# Danio rerio col11a1a – Collagen, type XI, alpha 1a

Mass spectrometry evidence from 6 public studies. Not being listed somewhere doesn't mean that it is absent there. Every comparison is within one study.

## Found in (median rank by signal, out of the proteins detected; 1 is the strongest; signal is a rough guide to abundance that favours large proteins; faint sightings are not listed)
larval trunk — rank 470 of 5700 (1 study)
embryo — rank 670 of 4600 (2 studies, 660 to 680)
eye — rank 280 of 560 (1 study)
larva — rank 710 of 1300 (1 study)
PAC2 cells — rank 1600 of 6400 (1 study)

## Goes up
zebrafish PAC2 embryonic cell line cultured cells | day 14 (stationary phase) vs day 8 (exponential phase) | 3.4× (n=4)
zebrafish PAC2 embryonic cell line cultured cells | day 28 (late stationary phase) vs day 4 (early exponential phase) | 5.2× (n=3)
zebrafish PAC2 embryonic cell line cultured cells | day 18 (early stationary phase) vs day 7 (mid-exponential phase) | 3.3× (n=3)